PF3D7_1219000 – Formin 2 in Plasmodium falciparum

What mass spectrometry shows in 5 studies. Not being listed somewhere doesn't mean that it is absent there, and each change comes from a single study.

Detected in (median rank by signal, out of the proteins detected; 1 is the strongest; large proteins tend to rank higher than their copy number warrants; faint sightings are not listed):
- gametocytes	rank 1300 of 4300 (1 study)
- cultured cells	rank 1700 of 3800 (2 studies)
- asexual blood stage (Plasmodium falciparum with Homo sapiens)	rank 2400 of 5900 (1 study)

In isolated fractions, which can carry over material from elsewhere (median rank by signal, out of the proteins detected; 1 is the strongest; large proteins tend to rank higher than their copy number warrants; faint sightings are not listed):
- gametocytes, 25-35% sucrose fraction	rank 470 of 1600 (1 study)

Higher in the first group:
- GID2 knockout vs wild type, in Plasmodium falciparum parasites in cultured human red blood cells, whole cell lysate: 1.7× (n=5)

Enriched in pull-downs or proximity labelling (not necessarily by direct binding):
- SPM3-BirA*-GFP pull-down vs parental control pull-down, in streptavidin pull-downs from Plasmodium falciparum 3D7-iGP stage III gametocytes grown in human erythrocytes: 2.4× (n=3)